RSPH14, Radial spoke head 14 homolog, Homo sapiens [Q9UHP6]

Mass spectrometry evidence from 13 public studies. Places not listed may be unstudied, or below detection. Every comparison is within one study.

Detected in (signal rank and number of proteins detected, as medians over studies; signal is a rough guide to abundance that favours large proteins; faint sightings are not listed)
* bronchoalveolar lavage fluid: rank 690 of 4600 (1 study)
* small airway: rank 820 of 2600 (1 study)
* sperm: rank 1000 of 3300 (8 studies, middle half 890 to 1200)
* nasal epithelium ALI culture: rank 1500 of 4300 (1 study)
* nasal epithelium ALI culture (Homo sapiens with Severe acute respiratory syndrome coronavirus 2): rank 1600 of 4300 (1 study)
* honeycomb cyst airway: rank 1600 of 3500 (1 study)

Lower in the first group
* laser-microdissected epithelial cells from human fallopian tube lesions and high-grade serous carcinoma | STIL vs FOXJ1-negative epithelium | quantified only in FOXJ1 negative (n=8)

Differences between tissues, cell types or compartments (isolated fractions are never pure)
* laser-microdissected epithelial cells from human fallopian tube lesions and high-grade serous carcinoma | FOXJ1-positive vs FOXJ1-negative epithelium | 2.5x higher (n=25)

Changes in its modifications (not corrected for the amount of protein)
* T323 and/or Y324 phosphorylation (Q9UHP6): human RPE1 epithelial cells | DYRK1B-SFB overexpression (doxycycline, 36 h) vs DYRK1B control line | 1.7x higher (n=2)